== TGFB1I1 Transforming growth factor beta-1-induced transcript 1 protein, Homo sapiens (entries 1 to 285 of 570) ==

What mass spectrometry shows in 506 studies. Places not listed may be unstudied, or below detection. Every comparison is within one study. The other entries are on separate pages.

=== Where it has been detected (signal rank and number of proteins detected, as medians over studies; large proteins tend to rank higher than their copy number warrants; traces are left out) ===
infrarenal aorta — rank 160 of 2300 (1 study)
colon submucosa/wall — rank 220 of 3000 (1 study)
urinary bladder — rank 290 of 4600 (1 study)
carotid artery — rank 200 of 2200 (1 study)
thoracic aorta — rank 370 of 6800 (1 study)
umbilical artery — rank 110 of 500 (1 study)
femoral artery — rank 290 of 3600 (1 study)
gastric tumor stroma — rank 190 of 1500 (1 study)
HFFF2 cells — rank 460 of 6700 (1 study)
appendix — rank 330 of 2000 (1 study)
seminal vesicle — rank 330 of 1800 (1 study)
glomerulus — rank 340 of 1800 (5 studies, 240 to 450)
olfactory neuroepithelial cells — rank 430 of 2900 (1 study)
platelets — rank 440 of 3100 (7 studies, 200 to 1000)
prostate — rank 400 of 2500 (2 studies, 280 to 530)
blood platelets — rank 440 of 2600 (4 studies, 230 to 510)
HFF-1 cells (Homo sapiens with Monkeypox virus) — rank 500 of 3000 (1 study)
carotid atherosclerotic plaque — rank 520 of 3000 (2 studies, 450 to 600)
cancer-associated fibroblasts — rank 820 of 6700 (2 studies, 430 to 1200)
paraganglioma — rank 590 of 3500 (1 study)
iPSC-derived endothelial cells — rank 830 of 6700 (1 study)
BJ-5ta cells — rank 820 of 6400 (1 study)
bone marrow mesenchymal stromal cells — rank 740 of 4800 (2 studies, 410 to 1100)
pancreatic tumor — rank 770 of 5100 (4 studies, 720 to 820)
adipose-derived stem cells — rank 600 of 3100 (1 study)
pancreatic stellate cells — rank 560 of 2600 (2 studies, 380 to 740)
synovial fibroblasts — rank 710 of 4100 (2 studies, 320 to 1100)
menstrual blood-derived mesenchymal stem cells — rank 400 of 1300 (1 study)
dental pulp stem cells — rank 740 of 4400 (1 study)
coronary artery smooth muscle cells — rank 690 of 3600 (2 studies, 570 to 810)
trigeminal ganglion — rank 550 of 2300 (1 study)
left atrium — rank 860 of 5300 (1 study)
lentoid bodies — rank 1100 of 8700 (1 study)
occipital artery — rank 780 of 4200 (1 study)
temporal artery — rank 780 of 4200 (1 study)
glomeruli — rank 490 of 1600 (3 studies, 120 to 560)
mitral valve — rank 530 of 1900 (2 studies, 300 to 750)
TIG-3 cells — rank 1000 of 6700 (1 study)
iris — rank 660 of 2800 (1 study)
pancreatic tumor stroma — rank 560 of 1900 (1 study)
HK-2 cells (Homo sapiens with Severe acute respiratory syndrome coronavirus 2) — rank 880 of 4300 (1 study)
HFFF-TERT fibroblasts — rank 1100 of 6900 (2 studies, 740 to 1500)
tumor pericytes — rank 1000 of 5600 (1 study)
coronary artery — rank 420 of 880 (1 study)
fibroblasts (Homo sapiens with Murine respirovirus) — rank 1200 of 7300 (1 study)
HFFF-TERT fibroblasts (Homo sapiens with Vaccinia virus) — rank 1200 of 6900 (2 studies, 770 to 1600)
MRC-5 cells — rank 850 of 3500 (3 studies, 740 to 1000)
colon mucosa — rank 880 of 3700 (4 studies, 290 to 1200)
AC16 cells (Homo sapiens with Severe acute respiratory syndrome coronavirus 2) — rank 950 of 4400 (1 study)
mesenchymal stem cells — rank 1000 of 4800 (4 studies, 540 to 1500)
MRC-5 cells (Homo sapiens with Simian adenovirus Y25 with Severe acute respiratory syndrome coronavirus 2) — rank 1100 of 5900 (1 study)
anus — rank 730 of 2600 (1 study)
bone marrow mesenchymal progenitor cells — rank 850 of 3500 (1 study)
lung microvascular endothelial cells — rank 1000 of 4600 (1 study)
metastatic pancreatic ductal adenocarcinoma tumor — rank 1200 of 7000 (1 study)
uterosacral ligament — rank 450 of 870 (1 study)
myocardium — rank 1200 of 6000 (1 study)
NCH82 cells — rank 780 of 2600 (1 study)
placental villi (Homo sapiens with Zika virus) — rank 870 of 3200 (1 study)
coronary artery endothelial cells — rank 1100 of 4700 (3 studies, 800 to 1300)
placental villi — rank 870 of 3200 (1 study)
endometrium — rank 970 of 4000 (1 study)
SK-OV-3 cells — rank 970 of 3900 (3 studies, 730 to 2100)
tumor — rank 1200 of 6200 (1 study)
arterial media — rank 410 of 670 (1 study)
lung — rank 920 of 3400 (9 studies, middle half 760 to 1400)
SK-N-SH cells (Homo sapiens with Severe acute respiratory syndrome coronavirus 2) — rank 1100 of 4600 (1 study)
HFFF-TERT fibroblasts (Homo sapiens with human cytomegalovirus) — rank 1200 of 5800 (1 study)
colon — rank 1100 of 4300 (7 studies, 460 to 3000)
HCA2 fibroblasts — rank 720 of 2000 (1 study)
hTERT RPE-1 cells — rank 1400 of 7100 (3 studies, 1400 to 1800)
adrenal gland — rank 1400 of 6900 (2 studies, 1300 to 1400)
hepatic stellate cells — rank 1300 of 6400 (1 study)
sural nerve — rank 500 of 920 (1 study)
jejunal mucosa — rank 1300 of 6400 (1 study)
bone marrow stromal stem cells — rank 1000 of 3700 (1 study)
fibroblasts — rank 1300 of 5700 (6 studies, 850 to 1700)
foreskin fibroblasts — rank 910 of 3000 (3 studies, 400 to 1600)
esophagus — rank 1300 of 5800 (3 studies, 560 to 2600)
mesangial cells — rank 1400 of 6800 (1 study)
KGN cells — rank 1100 of 4100 (3 studies, 920 to 1600)
RPTEC/TERT1 cells — rank 990 of 3300 (2 studies, 940 to 1000)
kidney tubular epithelial cells — rank 1700 of 9200 (1 study)
hTERT-BJ-5ta fibroblasts — rank 850 of 2300 (1 study)
OVCAR-8 cells — rank 1400 of 6300 (2 studies, 930 to 1900)
cholangiocytes — rank 1600 of 7500 (1 study)
1BR3-hTERT cells — rank 1600 of 7400 (1 study)
visceral adipose tissue — rank 930 of 2500 (1 study)
meninges — rank 1100 of 3100 (1 study)
BT40 cells — rank 1300 of 4600 (1 study)
mural thrombus — rank 790 of 1700 (1 study)
skin fibroblasts — rank 1200 of 4300 (6 studies, 1100 to 1700)
aortic valve — rank 1200 of 3800 (1 study)
spleen — rank 1100 of 3200 (1 study)
fibroblastic foci — rank 1000 of 2700 (1 study)
ARPE-19 cells — rank 1600 of 6600 (2 studies, 830 to 2300)
meibomian gland carcinoma cells — rank 1200 of 3800 (1 study)
dermal fibroblasts — rank 1500 of 5700 (9 studies, middle half 1100 to 1800)
kidney tubulointerstitium — rank 1600 of 6800 (1 study)
cytotrophoblast progenitor cells — rank 1100 of 2900 (1 study)
peripheral blood mononuclear cells — rank 1600 of 6300 (3 studies, 1100 to 3900)
NCI-H1650 cells — rank 1200 of 3300 (1 study)
skin — rank 1300 of 4200 (6 studies, 840 to 2200)
blood — rank 1200 of 3400 (1 study)
aortic smooth muscle cells — rank 1500 of 5300 (1 study)
astrocytes — rank 1300 of 4000 (3 studies, 960 to 1500)
C-28/I2 cells — rank 1300 of 3800 (1 study)
articular chondrocytes — rank 1800 of 7200 (1 study)
iPSC-derived astrocytes (Homo sapiens with JC polyomavirus) — rank 1800 of 7600 (1 study)
umbilical vein endothelial cells — rank 1700 of 6200 (2 studies, 700 to 2600)
right atrium — rank 1500 of 5200 (2 studies, 1500 to 1600)
ACHN cells — rank 1200 of 3400 (1 study)
trophectoderm stem cells — rank 1200 of 3000 (1 study)
HFF-1 cells — rank 1500 of 4700 (4 studies, 500 to 2100)
LX-2 cells — rank 1800 of 7300 (2 studies, 1800 to 1900)
podocytes — rank 1100 of 2400 (1 study)
stem cell-derived cardiomyocyte aggregates — rank 1400 of 4000 (1 study)
SNU-387 cells — rank 1800 of 6300 (2 studies, 820 to 2700)
HMEC-1 cells — rank 1300 of 3300 (1 study)
endothelial cells — rank 1500 of 4300 (1 study)
hCMEC/D3 cells — rank 1600 of 5500 (2 studies, 1500 to 1800)
RPE1 cells — rank 1200 of 3000 (3 studies, 860 to 1400)
Burkitt lymphoma tumor — rank 1600 of 4900 (1 study)
heart left ventricle — rank 1700 of 5500 (3 studies, 1000 to 2200)
placenta — rank 1200 of 2500 (1 study)
kidney — rank 1300 of 3200 (7 studies, 860 to 3100)
right atrial appendage — rank 1500 of 3900 (1 study)
cardiac organoids — rank 1700 of 5200 (2 studies, 1300 to 2000)
cardiac fibroblasts — rank 1300 of 3200 (2 studies, 1100 to 1600)
PANC-1 and stellate cell co-culture — rank 1100 of 2200 (1 study)
breast — rank 1500 of 3900 (4 studies, 660 to 3400)
HFF-1 cells (Homo sapiens with Human betaherpesvirus 5) — rank 1700 of 5100 (1 study)
astrocytes (Homo sapiens with Severe acute respiratory syndrome coronavirus 2) — rank 1800 of 5600 (1 study)
ovary — rank 1500 of 3600 (2 studies, 1200 to 1700)
left atrial appendage — rank 1200 of 2200 (1 study)
HT-1080 cells — rank 2300 of 8200 (3 studies, 2000 to 3800)
pancreatic stroma — rank 1200 of 2000 (1 study)
gastric tumor tissue immune cells — rank 1100 of 1600 (1 study)
HMC3 cells — rank 2400 of 8100 (2 studies, 2300 to 2400)
KM12SM cells — rank 2200 of 6700 (1 study)
Hs 578T cells — rank 2000 of 5600 (2 studies, 1900 to 2000)
iPSC-derived cardiomyocytes — rank 1800 of 4600 (6 studies, 780 to 2900)
IMR-90 cells — rank 2300 of 7500 (1 study)
testis — rank 1700 of 3900 (2 studies, 1400 to 2000)
glioblastoma cells — rank 2300 of 7200 (3 studies, 430 to 4100)
SaOS-2 cells — rank 2300 of 7000 (1 study)
kidney cortex — rank 1900 of 4600 (2 studies, 1400 to 2300)
T24 cells — rank 2100 of 5700 (3 studies, 1500 to 2500)
BJ fibroblasts — rank 1400 of 2500 (1 study)
brain microvascular endothelial cells — rank 1900 of 4900 (5 studies, 1600 to 2500)
bone marrow mesenchymal stem cells — rank 1800 of 4400 (2 studies, 1100 to 2500)
synovial membrane — rank 2300 of 7000 (1 study)
CD4+CCR6+ T cells — rank 2000 of 5000 (1 study)
astrocytes (Homo sapiens with Human immunodeficiency virus 1 with Severe acute respiratory syndrome coronavirus 2) — rank 2100 of 5600 (1 study)
osteoblasts — rank 2400 of 7100 (1 study)
MDA-MB-231-LM2 cells — rank 2100 of 5600 (1 study)
CHME3 cells — rank 1700 of 3800 (1 study)
fibroblasts (Homo sapiens with human cytomegalovirus) — rank 2300 of 6600 (1 study)
exocrine pancreas parenchyma — rank 2200 of 5900 (1 study)
pancreatic duct-like organoids — rank 1800 of 3900 (1 study)
high-grade glioma — rank 1900 of 4600 (1 study)
left ventricle — rank 2000 of 5000 (5 studies, 1200 to 2700)
DKFZ-BT40 cells — rank 2200 of 5600 (1 study)
pancreatic neuroendocrine neoplasm — rank 2400 of 7000 (1 study)
low-grade serous ovarian carcinoma cell lines — rank 2200 of 5500 (1 study)
colorectal tumor — rank 1900 of 4000 (5 studies, 400 to 2600)
thyroid — rank 1300 of 1900 (1 study)
liver metastasis — rank 2500 of 7000 (1 study)
cartilage chondrocytes — rank 1600 of 3100 (1 study)
adrenal medulla — rank 1500 of 2400 (1 study)
LGG275 astrocytoma cells — rank 2200 of 5300 (1 study)
myoblasts — rank 1700 of 3400 (1 study)
skin tumor — rank 2400 of 6500 (1 study)
Tig120 fibroblasts — rank 1800 of 3500 (1 study)
ovarian tumor — rank 2600 of 7300 (3 studies, 2200 to 4000)
HUVEC — rank 2500 of 6500 (5 studies, 1600 to 3800)
myoblasts (Homo sapiens with Zika virus) — rank 1800 of 3300 (1 study)
A-498 cells — rank 2700 of 7400 (1 study)
LN-18 cells — rank 1500 of 2300 (1 study)
dermal lymphatic endothelial cells — rank 2200 of 4600 (1 study)
DKFZ-BT66 cells — rank 2400 of 5700 (1 study)
liver endothelial cells — rank 3000 of 8400 (1 study)
head and neck squamous cell carcinoma tumor — rank 3100 of 9200 (1 study)
A549 cells (Homo sapiens with Influenza B virus) — rank 2400 of 5300 (1 study)
lung tumor — rank 2200 of 4700 (5 studies, 1000 to 3500)
epithelium overlying fibroblastic foci — rank 1600 of 2500 (1 study)
GSC456 glioblastoma stem cells — rank 2700 of 7000 (1 study)
SW1990 cells — rank 2700 of 7000 (1 study)
keratinocytes — rank 2000 of 3800 (1 study)
cardiac microtissue — rank 1900 of 3300 (1 study)
luminal progenitor cells — rank 2500 of 5800 (1 study)
HFFF-TERT fibroblasts (Homo sapiens with Human betaherpesvirus 5) — rank 2800 of 7000 (2 studies, 1000 to 4500)
monocytes — rank 1800 of 3000 (1 study)
UM-UC-3 cells — rank 1800 of 3100 (1 study)
thyroid gland — rank 2200 of 4100 (2 studies, 1700 to 2600)
renal proximal tubular epithelial cells (Homo sapiens with BK polyomavirus) — rank 2900 of 7500 (1 study)
renal proximal tubular epithelial cells — rank 2900 of 7500 (1 study)
iPSC-derived myoblasts — rank 2600 of 5700 (1 study)
MD55A3 cells — rank 3000 of 7700 (1 study)
olfactory mucosa — rank 2000 of 3300 (1 study)
kidney tubules — rank 2400 of 5000 (1 study)
WPMY-1 cells — rank 1900 of 3100 (1 study)
Ishikawa cells — rank 2200 of 3900 (1 study)
pleura — rank 2600 of 5500 (1 study)
pancreatic tumor epithelium — rank 2000 of 3200 (1 study)
SW620 cells — rank 2900 of 6800 (1 study)
breast tumor — rank 2400 of 4700 (4 studies, 1100 to 3300)
lung endothelial cells — rank 3300 of 8500 (1 study)
liver spheroids — rank 2700 of 5900 (1 study)
left ventricle myocardium — rank 1900 of 2800 (1 study)
aortic endothelial cells — rank 3300 of 8600 (1 study)
MDA-MB-231 cells — rank 2800 of 6000 (18 studies, middle half 2200 to 3400)
choroid plexus organoids — rank 2900 of 6300 (1 study)
U-87 MG cells — rank 3200 of 7900 (2 studies, 2900 to 3500)
cardiac endothelial cells — rank 3500 of 8400 (1 study)
cervical squamous cell carcinoma cells — rank 3000 of 6300 (1 study)
ECRF24 cells — rank 2200 of 3300 (1 study)
KM12C cells — rank 3100 of 6800 (1 study)
myotubes — rank 2600 of 4800 (1 study)
KURAMOCHI cells — rank 2700 of 5100 (1 study)
embryoid bodies — rank 3300 of 7200 (1 study)
EA.hy926 cells — rank 3400 of 7900 (2 studies, 2200 to 4600)
H4 cells — rank 2800 of 5100 (1 study)
blood outgrowth endothelial cells — rank 3500 of 8300 (1 study)
liver — rank 2700 of 4800 (10 studies, middle half 2500 to 3000)
medulloblastoma — rank 3400 of 7700 (2 studies, 2900 to 3900)
HUVEC-CS cells — rank 3000 of 5900 (1 study)
PC-3 cells — rank 3300 of 7200 (4 studies, 2700 to 4100)
craniopharyngioma — rank 2400 of 3600 (1 study)
PANC-1 cells — rank 3600 of 8200 (2 studies, 3400 to 3700)
iPSC-derived macrophages — rank 3800 of 9100 (1 study)
fibroblasts (Homo sapiens with Human betaherpesvirus 5) — rank 3300 of 6900 (1 study)
pancreatic islets — rank 3300 of 6900 (1 study)
bile duct — rank 2700 of 4600 (1 study)
valve interstitial cells — rank 3500 of 7600 (1 study)
SUM159PT cells — rank 3200 of 6400 (3 studies, 1500 to 3900)
liver sinusoidal endothelial cells — rank 3300 of 6800 (1 study)
endothelial colony forming cells — rank 3700 of 8300 (1 study)
A549 cells — rank 3500 of 7300 (16 studies, middle half 2400 to 4000)
ileum — rank 2500 of 3500 (1 study)
GAMG cells — rank 3400 of 7000 (2 studies, 2900 to 4000)
granulosa cells — rank 3200 of 5700 (1 study)
ovarian carcinoma — rank 2800 of 4400 (1 study)
A2780 cells — rank 2900 of 4800 (2 studies, 1400 to 4500)
HPNE cells — rank 3000 of 4900 (1 study)
brain endothelial cells — rank 4000 of 8500 (1 study)
SK-MEL-28 cells — rank 4500 of 11000 (1 study)
kidney endothelial cells — rank 4000 of 8500 (1 study)
A549 cells (Homo sapiens with Severe acute respiratory syndrome coronavirus 2) — rank 3300 of 6000 (2 studies, 2000 to 4700)
medulloblastoma tumor — rank 4000 of 8300 (1 study)
oral squamous cell carcinoma — rank 3000 of 4600 (1 study)
transplanted colon organoids — rank 3600 of 6700 (1 study)
brain — rank 3500 of 6300 (1 study)
1321N1 cells — rank 4600 of 11000 (1 study)
HFFF2 cells (Homo sapiens with Human betaherpesvirus 5) — rank 3700 of 6800 (1 study)
iPSC-derived astrocytes — rank 3700 of 6900 (3 studies, 1900 to 4800)
HaCaT cells (Homo sapiens with Human alphaherpesvirus 1) — rank 3700 of 6600 (1 study)
BT-549 cells — rank 3800 of 7000 (3 studies, 430 to 4100)
exocrine pancreas — rank 3800 of 6700 (1 study)
LPS141 cells — rank 3800 of 6600 (1 study)
retinal pigment epithelium — rank 3900 of 7100 (1 study)
SK-MEL-147 cells — rank 4200 of 8000 (1 study)
CaOV3 cells — rank 3300 of 5000 (1 study)
prefrontal cortex — rank 4300 of 8500 (1 study)
giant cell tumor of bone cells — rank 3900 of 7000 (1 study)
RKO cells — rank 4000 of 7300 (3 studies, 4000 to 4100)
soleus muscle — rank 3600 of 5800 (1 study)
U2OS cells — rank 4100 of 7600 (5 studies, 3700 to 4700)
colorectal adenoma — rank 3400 of 5200 (2 studies, 3200 to 3600)
pancreas — rank 3800 of 6400 (3 studies, 2600 to 4300)
LM2 cells — rank 4100 of 7400 (1 study)
HepG2 cells — rank 3700 of 5800 (2 studies, 2100 to 5300)
SW480 cells — rank 4500 of 8500 (3 studies, 1000 to 4800)
cancer cell lines — rank 4200 of 7300 (1 study)
Huh7 cells — rank 5000 of 10000 (2 studies, 4900 to 5100)
interventricular septum — rank 3600 of 5400 (1 study)
melanoma — rank 3900 of 6100 (2 studies, 3300 to 4400)
SKOV3-IP1 cells — rank 4000 of 6300 (1 study)
pericytes (Homo sapiens with Human immunodeficiency virus 1 with Severe acute respiratory syndrome coronavirus 2) — rank 4000 of 6500 (1 study)
pancreatic cancer cells — rank 4000 of 6300 (1 study)
MDA-MB-468 cells — rank 5200 of 11000 (1 study)
MFM223 and MDA-MB-231 cells — rank 4200 of 6900 (1 study)
osteosarcoma cells — rank 4300 of 7100 (1 study)
A549 cells (Homo sapiens with Simian adenovirus Y25 with Severe acute respiratory syndrome coronavirus 2) — rank 4100 of 6400 (1 study)
pericytes (Homo sapiens with Severe acute respiratory syndrome coronavirus 2) — rank 4200 of 6500 (1 study)